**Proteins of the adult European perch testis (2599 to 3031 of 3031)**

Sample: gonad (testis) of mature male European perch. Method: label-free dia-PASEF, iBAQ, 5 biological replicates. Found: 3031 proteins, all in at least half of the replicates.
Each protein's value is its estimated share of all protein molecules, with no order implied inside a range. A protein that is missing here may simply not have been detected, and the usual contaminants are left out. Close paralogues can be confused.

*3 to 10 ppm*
gene_or_accession	protein_name
A0A484C1T4	Kinesin motor domain-containing protein
A0A484C340	Transformation/transcription domain-associated protein
A0A484C3U3	Rho-GAP domain-containing protein
A0A484C480	Lymphoid-restricted membrane protein
A0A484C4E3	Protein unc-79 homolog
A0A484C4G8	protein-tyrosine-phosphatase
A0A484C4P4	T-lymphoma invasion and metastasis-inducing protein 2
A0A484C5D7	Doublecortin domain-containing protein
A0A484C5L7	TOG domain-containing protein
A0A484C7M5	Phosphoinositide phospholipase C
A0A484C8V1	Mitogen-activated protein kinase kinase kinase
A0A484C972	Calponin-homology (CH) domain-containing protein
A0A484CAF9	EGF-like domain-containing protein
A0A484CAH3	Calponin-homology (CH) domain-containing protein
A0A484CAH5	C2 domain-containing protein
A0A484CAM2	Lysosomal-trafficking regulator
A0A484CAP2	Calponin-homology (CH) domain-containing protein
A0A484CC99	FH2 domain-containing protein
A0A484CCR1	PH domain-containing protein
A0A484CCT3	CSD domain-containing protein
A0A484CEF9	ASD2 domain-containing protein
A0A484CFE0	C2H2-type domain-containing protein
A0A484CGY6	Protein kinase domain-containing protein
A0A484CH78	Importin N-terminal domain-containing protein
A0A484CIF1	WD repeat-containing protein 91
A0A484CIJ9	DUF4683 domain-containing protein
A0A484CIL2	non-specific serine/threonine protein kinase
A0A484CJH0	E3 ubiquitin-protein ligase HERC1
A0A484CKJ0	Myosin-9
A0A484CKM3	Desmoplakin SH3 domain-containing protein
A0A484CM94	Ryanodine receptor 1
A0A484CMT4	SH3 and PX domain-containing protein 2B
A0A484CN59	Protein furry homolog
A0A484CP13	CARMIL C-terminal domain-containing protein
A0A484CPB5	DNA helicase
A0A484CPP9	RabBD domain-containing protein
A0A484CPW6	Histone-lysine N-methyltransferase ASH1L
A0A484CQV8	CUB and sushi domain-containing protein 2
A0A484CQZ1	LIM zinc-binding domain-containing protein
A0A484CRG1	Zinc finger E-box-binding homeobox 2
A0A484CRI1	Sodium/potassium-transporting ATPase subunit alpha
A0A484CSH4	THAP-type domain-containing protein
A0A484CSJ2	RING finger protein 17
A0A484CSK5	Ig-like domain-containing protein
A0A484CSX8	AF4/FMR2 C-terminal homology domain-containing protein
A0A484CUN7	Centromere protein J C-terminal domain-containing protein
A0A484CVF5	EGF-like domain-containing protein
A0A484CVR3	Unconventional myosin-X-like
A0A484CYT9	Centrosomal protein of 135 kDa
A0A484CZP6	HECT-type E3 ubiquitin transferase
A0A484CZV0	Protein furry homolog-like
A0A484D070	Dynamin-like GTPase OPA1, mitochondrial
A0A484D072	CKK domain-containing protein
A0A484D098	Tyrosine-protein kinase
A0A484D0G8	RING-type E3 ubiquitin transferase
A0A484D286	Titin
A0A484D2D9	NAD(P)H oxidase (H2O2-forming)
A0A484D2V7	Protein kinase domain-containing protein
A0A484D331	Tyrosine-protein kinase receptor
A0A484D4B0	SEC7 domain-containing protein
A0A484D4P9	Transient receptor potential cation channel, subfamily M, member 1b
A0A484D4V9	Non-specific serine/threonine protein kinase
A0A484D5H0	Cystic fibrosis transmembrane conductance regulator
A0A484D5M6	HECT-type E3 ubiquitin transferase
A0A484D5Y1	SAM domain-containing protein
A0A484D6D5	Uncharacterized protein
A0A484D700	Sema domain-containing protein
A0A484D7V6	Phosphoinositide phospholipase C
A0A484D980	Cingulin
A0A484D9L0	AAA+ ATPase domain-containing protein
A0A484D9P4	Maestro heat-like repeat-containing protein family member 1
A0A484DA28	Nephrin
A0A484DA78	C2H2-type domain-containing protein
A0A484DAB0	PDZ domain-containing protein
A0A484DAH2	Histone acetyltransferase
A0A484DAT1	Synapsin-1
A0A484DBP5	VWFD domain-containing protein
A0A484DBV1	Peptidase M12B domain-containing protein
A0A484DCM7	AAA+ ATPase domain-containing protein
A0A484DCY9	DUF4455 domain-containing protein
A0A484DDC2	WD repeat and FYVE domain containing 3
A0A484DE01	AAA+ ATPase domain-containing protein
A0A484DER9	Immunoglobulin-like and fibronectin type III domain-containing protein 1
A0A484DFE0	Sulfatase N-terminal domain-containing protein
A0A484DG44	non-specific serine/threonine protein kinase
A0A484DGS8	Protein furry homolog
A0A484DIK7	Ubiquitin-like domain-containing protein
A0A484DKM0	histone acetyltransferase
A0A484DL77	Nucleosome-remodeling factor subunit BPTF
A0A484DLR6	Multiple PDZ domain protein
A0A484DME6	Replication factor C subunit 1
A0A484DNG8	Myosin-binding protein C, cardiac-type
A0A484DNH8	Uncharacterized protein
A0A484DPZ0	HECT domain-containing protein
A0A484DQ62	RAVE complex protein Rav1 C-terminal domain-containing protein
A0A484DQA2	DNA helicase
A0A484DSR6	RWD domain-containing protein
A0A6A5DND9	5-oxoprolinase, ATP-hydrolysing
A0A6A5DPE2	Metastasis-associated protein MTA3
A0A6A5DPG4	Rho GTPase-activating protein 21
A0A6A5DQD4	Pecanex-like protein
A0A6A5DRB8	Rab3-GAP regulatory subunit N-terminal domain-containing protein
A0A6A5DRW1	Signal-induced proliferation-associated 1-like protein 2
A0A6A5DS06	BTAF1 RNA polymerase II, B-TFIID transcription factor-associated
A0A6A5DS16	Isoaspartyl peptidase/L-asparaginase
A0A6A5DTX8	UNC80 domain-containing protein
A0A6A5DUC2	Versican core protein
A0A6A5DUC6	Centrosomin N-terminal motif 1 domain-containing protein
A0A6A5DV76	Myosin VIIAb
A0A6A5DW48	acetyl-CoA carboxylase
A0A6A5DWC3	Nidogen
A0A6A5DWM7	Myosin motor domain-containing protein
A0A6A5DWY1	C2 domain-containing protein
A0A6A5DXJ9	C2 NT-type domain-containing protein
A0A6A5DY47	Desmoplakin SH3 domain-containing protein
A0A6A5DYQ8	Fibrillar collagen NC1 domain-containing protein
A0A6A5DYU9	AAA+ ATPase domain-containing protein
A0A6A5DYX4	1-phosphatidylinositol 4,5-bisphosphate phosphodiesterase
A0A6A5E0I6	Dedicator of cytokinesis protein 1
A0A6A5E1F1	DNA helicase MCM9
A0A6A5E1P3	Receptor protein-tyrosine kinase
A0A6A5E278	Zinc finger piccolo-type domain-containing protein
A0A6A5E2S8	Unconventional myosin-X-like
A0A6A5E3K6	DNA helicase
A0A6A5E3W0	Extended synaptotagmin-2
A0A6A5E3Z3	Myosin motor domain-containing protein
A0A6A5E403	PDZ domain-containing protein
A0A6A5E4L8	Pentacotripeptide-repeat region of PRORP domain-containing protein
A0A6A5E4P7	Uncharacterized protein
A0A6A5E4V8	folate gamma-glutamyl hydrolase
A0A6A5E582	BTB domain-containing protein
A0A6A5E642	EGF-like domain-containing protein
A0A6A5E685	TOG domain-containing protein
A0A6A5E715	Cadherin domain-containing protein
A0A6A5E732	FAT atypical cadherin 3b
A0A6A5E7F9	TOG domain-containing protein
A0A6A5E825	PRKR-like endoplasmic reticulum kinase
A0A6A5E8C6	USP domain-containing protein
A0A6A5E8E2	DUF4549 domain-containing protein
A0A6A5E8G8	Intersectin-1
A0A6A5EAH7	Proteasome activator complex subunit 4 C-terminal domain-containing protein
A0A6A5EAU4	Uncharacterized protein
A0A6A5EBA3	Glutamate receptor
A0A6A5EBX3	FERM domain-containing protein
A0A6A5EC09	Uncharacterized protein
A0A6A5ECI0	SH3 domain-containing protein
A0A6A5ECJ1	Calponin-homology (CH) domain-containing protein
A0A6A5ED24	Dynamin-binding protein
A0A6A5EDG8	DNA-directed RNA polymerase subunit
A0A6A5EDX1	E3 ubiquitin-protein ligase UBR5
A0A6A5EE45	Guanine nucleotide exchange factor VAV2
A0A6A5EEV3	Zinc finger FYVE domain-containing protein 26
A0A6A5EF27	Neurobeachin-like protein 2
A0A6A5EF34	Alanine--glyoxylate aminotransferase 2, mitochondrial
A0A6A5EFF9	Ras-GAP domain-containing protein
A0A6A5EFW2	Integrator complex subunit 1 RPB2-binding domain-containing protein
A0A6A5EHU8	Ankyrin-3-like
A0A6A5EII9	Dystonin
A0A6A5EIJ5	acetyl-CoA carboxylase
A0A6A5EIJ9	Adhesion G protein-coupled receptor B3
A0A6A5EJ39	PLAT domain-containing protein
A0A6A5EJA9	Clathrin heavy chain
A0A6A5EK21	Fas-binding factor 1 C-terminal domain-containing protein
A0A6A5EKJ0	Neuroblastoma-amplified sequence
A0A6A5EL52	ZP domain-containing protein
A0A6A5ELF6	CARD domain-containing protein
A0A6A5EMG3	Integrase catalytic domain-containing protein
A0A6A5EMY5	IF rod domain-containing protein
A0A6A5ENX6	Methylcytosine dioxygenase TET
A0A6A5EPN5	Myosin motor domain-containing protein
A0A6A5EPR7	VWFA domain-containing protein
A0A6A5EQB4	Kinesin motor domain-containing protein
A0A6A5EQN3	DNA-directed RNA polymerase subunit
A0A6A5ERD1	E3 ubiquitin-protein ligase listerin
A0A6A5ERL8	Vitellogenin domain-containing protein
A0A6A5EU38	Ubiquitin carboxyl-terminal hydrolase 47
A0A6A5EU65	UDP-N-acetylglucosamine--peptide N-acetylglucosaminyltransferase 110 kDa subunit
A0A6A5EU67	TOG domain-containing protein
A0A6A5EU74	Nucleoporin NUP188
A0A6A5EVK3	26S proteasome non-ATPase regulatory subunit 2
A0A6A5EW19	Nuclear mitotic apparatus protein 1 N-terminal hook domain-containing protein
A0A6A5EXN0	BAH domain-containing protein
A0A6A5EYW1	Teneurin-4
A0A6A5EYX5	Telomerase reverse transcriptase
A0A6A5EYY9	Ras-GAP domain-containing protein
A0A6A5EZ01	Adhesion G protein-coupled receptor B2
A0A6A5EZF6	Vitellogenin domain-containing protein
A0A6A5EZX3	Tyrosine-protein kinase receptor
A0A6A5F0W3	Unc-13 homolog A
A0A6A5F1H2	Plectin
A0A6A5F1S0	C2H2-type domain-containing protein
A0A6A5F1W3	Dopey N-terminal domain-containing protein
A0A6A5F1X1	Fibronectin type-III domain-containing protein
A0A6A5F393	Guanine nucleotide exchange factor DBS
A0A6A5F466	adenylate cyclase
A0A6A5F4P1	MAP2/Tau projection domain-containing protein
A0A6A5F5E5	Rho GTPase-activating protein 21
A0A6A5F5M5	Uncharacterized protein
A0A6A5F608	F5/8 type C domain-containing protein
A0A6A5F6C3	Fanconi anaemia group A protein N-terminal domain-containing protein
A0A6A5F6L9	phosphatidylinositol-3-phosphatase
A0A6A5F727	CYRIA/CYRIB Rac1 binding domain-containing protein
A0A6A5F7G2	FAT atypical cadherin 2
A0A6A5F8B1	Rho-GAP domain-containing protein
A0A6A5F8U6	[histone H3]-lysine(4) N-methyltransferase
A0A6A5F958	Pleckstrin homology domain-containing family G member 4B
A0A6A5F9W1	Protein ECT2
A0A6A5F9X4	Rho-GAP domain-containing protein
A0A6A5FCP8	Ras-GAP domain-containing protein
A0A6A5FCW1	MYND-type domain-containing protein
A0A6A5FD07	DUF3715 domain-containing protein
A0A6A5FD58	Plectin-like
A0A6A5FDZ8	Spectrin beta chain
A0A6A5FEA3	Eukaryotic translation initiation factor 4 gamma 1
A0A6A5FEF5	Otogelin-like protein
A0A6A5FEX1	Inositol 1,4,5-trisphosphate receptor
A0A6A5FFI1	[histone H3]-trimethyl-L-lysine(4) demethylase
A0A6A5FGJ2	Sema domain-containing protein
A0A6A5FGY2	UBX domain-containing protein
A0A6A5FGZ0	DDHD domain-containing protein
A0A6A5FGZ4	Laminin subunit beta-3
A0A6A5FH07	P/Homo B domain-containing protein
A0A6A5FH66	SSD domain-containing protein
A0A6A5FH70	Patatin-like phospholipase domain containing 6
A0A6A5FH85	ABC transporter domain-containing protein
A0A6A5FHF0	Rho guanine nucleotide exchange factor 28-like
A0A6A5FHP9	DMAP1-binding domain-containing protein
A0A6A5FIC3	UBA domain-containing protein
A0A6A5FIJ5	von Willebrand factor D and EGF domain-containing protein
A0A6A5FJ33	Nuclear receptor corepressor 2
A0A6A5FJD7	Phosphatidylinositol-3-phosphate phosphatase
A0A6A5FJN8	Voltage-dependent L-type calcium channel subunit alpha
A0A6A5FJP0	Uncharacterized protein
A0A6A5FKL1	receptor protein-tyrosine kinase
A0A6A5FKL3	Kinesin motor domain-containing protein
A0A6A5FLW2	S1 motif domain-containing protein
A0A6A5FMA0	Nck-associated protein 1-like
A0A6A5FMA8	Myosin-9
A0A6A5FME2	DDB1- and CUL4-associated factor 1
A0A6A5FNC6	Myosin motor domain-containing protein
A0A6A5FPI5	Orc1-like AAA ATPase domain-containing protein
A0A6A5FQ90	DNA polymerase theta
A0A6A5FQA0	Slit homolog 2 (Drosophila)
A0A6A5FQF3	C2 domain-containing protein
A0A6A5FRB5	Roundabout, axon guidance receptor, homolog 1 (Drosophila)
A0A6A5FRD3	Spectrin beta chain
A0A6A5FRK4	Structural maintenance of chromosomes protein
A0A6A5FS01	FAM193 C-terminal domain-containing protein
A0A6A5FSG4	Calmegin
A0A6A5FSJ9	ABC-type glutathione-S-conjugate transporter
A0A6A5FSK1	Teneurin-3-like
EPR50_G00001180	ADAMTS-like protein 3
EPR50_G00005120	non-specific protein-tyrosine kinase
EPR50_G00009780	Vacuolar protein sorting 13 homolog C
EPR50_G00021640	Matrin-type domain-containing protein
EPR50_G00022720	Tower domain-containing protein
EPR50_G00024600	Phosphoinositide phospholipase C
EPR50_G00040080	Collagen alpha-1(VII) chain-like
EPR50_G00042140	DH domain-containing protein
EPR50_G00045210	DUF3715 domain-containing protein
EPR50_G00048110	Calcineurin-binding protein cabin-1 MEF2-binding domain-containing protein
EPR50_G00051830	C2 DOCK-type domain-containing protein
EPR50_G00053340	RNA uridylyltransferase
EPR50_G00055830	G-protein coupled receptors family 2 profile 2 domain-containing protein
EPR50_G00058200	Anaphylatoxin-like domain-containing protein
EPR50_G00058770	Collagen alpha-6(VI) chain
EPR50_G00064530	PDZ domain-containing protein
EPR50_G00066000	NTR domain-containing protein
EPR50_G00073150	Uncharacterized protein
EPR50_G00079470	Msx2-interacting protein
EPR50_G00085770	Ras-associating domain-containing protein
EPR50_G00086490	Sema domain-containing protein
EPR50_G00087100	FYVE, RhoGEF and PH domain-containing protein 6
EPR50_G00091730	Cortactin-binding protein 2
EPR50_G00093600	Ciliary rootlet coiled-coil, rootletin family member 2
EPR50_G00097450	Histone-lysine N-methyltransferase, H3 lysine-79 specific
EPR50_G00099020	Unconventional myosin-IXb
EPR50_G00099190	Obscurin
EPR50_G00102830	Rab-GAP TBC domain-containing protein
EPR50_G00103120	Uncharacterized protein
EPR50_G00120620	Poly [ADP-ribose] polymerase
EPR50_G00125890	SH3 domain-containing protein
EPR50_G00153730	non-specific serine/threonine protein kinase
EPR50_G00157170	SAM domain-containing protein
EPR50_G00159870	Actin interacting protein 3-like C-terminal domain-containing protein
EPR50_G00162150	Myosin-11
EPR50_G00167550	Laminin G domain-containing protein
EPR50_G00172720	Myosin motor domain-containing protein
EPR50_G00192720	CEP170 C-terminal domain-containing protein
EPR50_G00198010	UDENN domain-containing protein
EPR50_G00201240	Spectrin beta chain, non-erythrocytic 5
EPR50_G00201960	Beta/gamma crystallin 'Greek key' domain-containing protein
EPR50_G00207140	Pleckstrin homology domain-containing family H member 1
EPR50_G00207680	C2H2-type domain-containing protein
EPR50_G00209350	KASH domain-containing protein
EPR50_G00209770	Vitellogenin domain-containing protein
EPR50_G00211480	Death domain-containing protein
EPR50_G00218190	HTH OST-type domain-containing protein
EPR50_G00220010	Microtubule-associated protein
EPR50_G00222490	DNA-dependent protein kinase catalytic subunit
EPR50_G00227660	SH3 domain-containing protein
EPR50_G00229030	SH3 and multiple ankyrin repeat domains protein 3
EPR50_G00234110	SET binding factor 1
EPR50_G00238740	Striated muscle preferentially expressed protein kinase-like
EPR50_G00239200	Dystrophin
EPR50_G00239470	G-patch domain-containing protein
EPR50_G00241290	VPS9 domain-containing protein
EPR50_G00244410	Adenomatous polyposis coli protein basic domain-containing protein
PFLUV_G00000390	Anaphase-promoting complex subunit 4-like WD40 domain-containing protein
PFLUV_G00002290	ubiquitinyl hydrolase 1
PFLUV_G00004270	B-block binding subunit of TFIIIC domain-containing protein
PFLUV_G00004650	Myosin motor domain-containing protein
PFLUV_G00005700	Polycystin-1
PFLUV_G00007240	Desmoplakin SH3 domain-containing protein
PFLUV_G00015570	Collagen IV NC1 domain-containing protein
PFLUV_G00021370	DH domain-containing protein
PFLUV_G00021830	MPN domain-containing protein
PFLUV_G00022350	Dedicator of cytokinesis protein 10
PFLUV_G00023790	Phosphoinositide phospholipase C
PFLUV_G00030620	Lymphocyte antigen 75
PFLUV_G00034130	Usherin
PFLUV_G00040240	Dynein heavy chain 1, axonemal
PFLUV_G00044870	Zinc finger piccolo-type domain-containing protein
PFLUV_G00047060	RING-type domain-containing protein
PFLUV_G00049400	DNA helicase
PFLUV_G00051870	Rap-GAP domain-containing protein
PFLUV_G00052660	Polycomb group protein ASXL1
PFLUV_G00056170	Bromodomain adjacent to zinc finger domain protein 2A
PFLUV_G00058120	AAA+ ATPase domain-containing protein
PFLUV_G00061920	Serine/threonine-protein kinase TOR
PFLUV_G00063100	Calcium-transporting ATPase
PFLUV_G00068250	Tankyrase 1-binding protein C-terminal domain-containing protein
PFLUV_G00070900	CAP-Gly domain-containing protein
PFLUV_G00072420	Calponin-homology (CH) domain-containing protein
PFLUV_G00073140	Peptidase M12B domain-containing protein
PFLUV_G00082060	AAA+ ATPase domain-containing protein
PFLUV_G00091120	VWFA domain-containing protein
PFLUV_G00092690	protein-tyrosine-phosphatase
PFLUV_G00093750	Spatacsin C-terminal domain-containing protein
PFLUV_G00094230	protein-tyrosine-phosphatase
PFLUV_G00095520	Microtubule-associated protein 1A
PFLUV_G00096910	Protein piccolo-like
PFLUV_G00098930	ClpX-type ZB domain-containing protein
PFLUV_G00101090	PHD and RING finger domain-containing protein 1
PFLUV_G00102900	Hydrocephalus-inducing protein homolog
PFLUV_G00106560	Rab-GAP TBC domain-containing protein
PFLUV_G00110600	Fibrillar collagen NC1 domain-containing protein
PFLUV_G00116050	Uncharacterized protein
PFLUV_G00116920	Microtubule-associated tumor suppressor 1 homolog
PFLUV_G00123770	[Histone H3]-dimethyl-L-lysine(36) demethylase
PFLUV_G00126330	Uncharacterized protein
PFLUV_G00126430	Electron transfer flavoprotein-ubiquinone oxidoreductase
PFLUV_G00126760	Protocadherin Fat 4
PFLUV_G00129640	Actin interacting protein 3-like C-terminal domain-containing protein
PFLUV_G00136580	Collagen IV NC1 domain-containing protein
PFLUV_G00147180	Uncharacterized protein
PFLUV_G00149510	Phosphoinositide phospholipase C
PFLUV_G00155450	C2H2-type domain-containing protein
PFLUV_G00162260	Ankyrin-2-like
PFLUV_G00168700	Collagen IV NC1 domain-containing protein
PFLUV_G00173180	Glutamate receptor
PFLUV_G00175300	Voltage-dependent P/Q-type calcium channel subunit alpha-1A
PFLUV_G00177210	USP domain-containing protein
PFLUV_G00178510	KN motif and ankyrin repeat domain-containing protein 2
PFLUV_G00193920	Bromo domain-containing protein
PFLUV_G00194140	Myosin motor domain-containing protein
PFLUV_G00204300	PID domain-containing protein
PFLUV_G00204440	non-specific serine/threonine protein kinase
PFLUV_G00205230	CHAT domain-containing protein
PFLUV_G00208370	Myb-like domain-containing protein
PFLUV_G00208380	Midasin
PFLUV_G00218280	CEP170 C-terminal domain-containing protein
PFLUV_G00219060	NTR domain-containing protein
PFLUV_G00219800	SEC7 domain-containing protein
PFLUV_G00221680	Ryanodine receptor 2
PFLUV_G00227610	Uncharacterized protein
PFLUV_G00228610	KASH domain-containing protein
PFLUV_G00229310	ALMS motif domain-containing protein
PFLUV_G00229820	GRIP domain-containing protein
PFLUV_G00231310	Serine/threonine-protein kinase ATR
PFLUV_G00234840	FHA domain-containing protein
PFLUV_G00235210	ARID domain-containing protein
PFLUV_G00236800	DUF4592 domain-containing protein
PFLUV_G00237570	PH domain-containing protein
PFLUV_G00237920	Mitogen-activated protein kinase binding protein 1
PFLUV_G00239460	RING-type E3 ubiquitin transferase
PFLUV_G00240140	Helicase ATP-binding domain-containing protein
PFLUV_G00245530	BAH domain-containing protein
PFLUV_G00251840	Rho guanine nucleotide exchange factor 4
PFLUV_G00253370	PDZ domain-containing protein
PFLUV_G00259440	ribonuclease H
PFLUV_G00276720	EGF-like domain-containing protein

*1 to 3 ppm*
id	name
A0A484C7B9	Uncharacterized protein
A0A484CF85	Vitellogenin domain-containing protein
A0A484CGF5	UBC core domain-containing protein
A0A484D7D2	[histone H3]-lysine(4) N-methyltransferase
A0A484DFA0	VWFC domain-containing protein
A0A484DP59	non-specific serine/threonine protein kinase
A0A6A5DZL4	AAA+ ATPase domain-containing protein
A0A6A5E1A8	EF-hand domain-containing protein
A0A6A5E2C9	RCR-type E3 ubiquitin transferase
A0A6A5EAU2	Protein kinase domain-containing protein
A0A6A5EKR7	SH3 domain-containing protein
A0A6A5ERV9	Ryanodine receptor 3
A0A6A5F0C9	Alpha-1,4 glucan phosphorylase
A0A6A5F596	Obscurin
A0A6A5F683	Titin
A0A6A5F704	UBR-type domain-containing protein
EPR50_G00006290	Usherin
EPR50_G00008470	Microtubule-associated protein 1A
EPR50_G00030240	PDZ domain-containing protein
EPR50_G00090880	Microtubule-associated protein 1A
EPR50_G00113250	Titin
EPR50_G00113850	Titin
EPR50_G00199520	Zonadhesin
EPR50_G00207010	Kinesin motor domain-containing protein
EPR50_G00235830	CARD domain-containing protein
PFLUV_G00002720	PDZ domain-containing protein
PFLUV_G00022030	[histone H3]-lysine(4) N-methyltransferase
PFLUV_G00036960	Golgin subfamily B member 1-like
PFLUV_G00065170	Hemicentin-2
PFLUV_G00106950	Calponin-homology (CH) domain-containing protein
PFLUV_G00150840	Titin-like
PFLUV_G00182610	DUF4211 domain-containing protein
PFLUV_G00192180	Fibronectin type-III domain-containing protein
PFLUV_G00198560	Cilia- and flagella-associated protein 44
PFLUV_G00204390	PDZ domain-containing protein
PFLUV_G00228560	Vitellogenin domain-containing protein
PFLUV_G00235970	Bridge-like lipid transfer protein family member 1 C-terminal domain-containing protein
PFLUV_G00248770	Ryanodine receptor 2

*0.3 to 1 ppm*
gene_or_accession	protein
A0A6A5FKE8	Cytoplasmic dynein 2 heavy chain 1
A0A6A5FSM2	AAA+ ATPase domain-containing protein
PFLUV_G00150350	Titin